== Proteins captured by a cystobactamid photo-affinity probe in Escherichia coli M6 ==

Cystobactamids are antibacterial natural products that inhibit DNA gyrase and topoisomerase IV. Live cells of the E. coli strain M6 were exposed to a photo-reactive cystobactamid probe (Cysto-33) or solvent alone, then UV-irradiated so the probe binds covalently to nearby proteins. Probe-labelled proteins were tagged with biotin by click chemistry, captured on avidin beads and compared with the solvent-only pull-down.

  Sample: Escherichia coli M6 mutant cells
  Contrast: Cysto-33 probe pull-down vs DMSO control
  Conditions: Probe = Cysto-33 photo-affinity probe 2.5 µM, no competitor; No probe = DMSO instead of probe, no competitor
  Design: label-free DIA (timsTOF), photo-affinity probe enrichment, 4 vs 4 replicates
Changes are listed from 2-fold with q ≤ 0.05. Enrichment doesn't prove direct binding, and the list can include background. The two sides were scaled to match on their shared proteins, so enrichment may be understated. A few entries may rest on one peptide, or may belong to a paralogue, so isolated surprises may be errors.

Of 1445 proteins tested, 18 were enriched.

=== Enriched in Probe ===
acrB (Multidrug efflux pump subunit AcrB) [P31224]: 8.2×, 4/4 agree; rplD (Large ribosomal subunit protein uL4) [P60723]: 6×, 4/4 agree; sohB (Probable protease SohB) [P0AG14]: 4.9×, 4/4 agree; rpsI (Small ribosomal subunit protein uS9) [P0A7X3]: 4.6×, 4/4 agree; sppA (Protease 4) [P08395]: 4.3×, 4/4 agree; ftsZ (Cell division protein FtsZ) [P0A9A6]: 4.1×, 4/4 agree; ygiV (Probable transcriptional regulator YgiV) [Q46866]: 2.9×, 4/4 agree; rpsG (Small ribosomal subunit protein uS7) [P02359]: 2.6×, 4/4 agree; der (GTPase Der) [P0A6P5]: 2.5×, 4/4 agree.
rplA (Large ribosomal subunit protein uL1) [P0A7L0]: 2.5×, 4/4 agree; gyrB (DNA gyrase subunit B) [P0AES6]: 2.3×, 4/4 agree; rseP (Regulator of sigma-E protease RseP) [P0AEH1]: 2.3×, 4/4 agree; cysW (Sulfate transport system permease protein CysW) [P0AEB0]: 2.2×, 4/4 agree; hslU (ATP-dependent protease ATPase subunit HslU) [P0A6H5]: 2.2×, 4/4 agree; recA (Protein RecA) [P0A7G6]: 2.2×, 4/4 agree; ycaO (Ribosomal protein S12 methylthiotransferase accessory factor YcaO) [P75838]: 2.1×, 4/4 agree; fabG (3-oxoacyl-[acyl-carrier-protein] reductase FabG) [P0AEK2]: 2×, 4/4 agree.

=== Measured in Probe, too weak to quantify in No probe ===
ubiC (Chorismate pyruvate-lyase) [P26602]: 4/4 replicates.

DNA gyrase subunit B, the expected cystobactamid target, is enriched by the probe, alongside the multidrug efflux pump component AcrB and the regulator YgiV. Several ribosomal proteins and membrane proteases also appear, and abundant or sticky proteins can be captured by photo-affinity probes without specific binding.